Title: Leishmania donovani LDBPK_350320 (Serine palmitoyltransferase, putative)

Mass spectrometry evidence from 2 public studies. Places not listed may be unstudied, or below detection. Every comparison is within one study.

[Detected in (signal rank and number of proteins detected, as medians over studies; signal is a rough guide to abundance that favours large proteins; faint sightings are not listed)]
  axenic amastigotes	rank 110 of 2500 (1 study)
  cultured cells	rank 2400 of 5800 (2 studies, 2200 to 2500)

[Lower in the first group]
  Leishmania donovani ornithine decarboxylase deletion (del-odc) promastigotes | 24 h putrescine starvation vs putrescine-supplemented 0 h | 1.5x (n=3)
  Leishmania donovani ornithine decarboxylase deletion (del-odc) promastigotes | 48 h putrescine starvation vs putrescine-supplemented 0 h | 1.9x (n=3)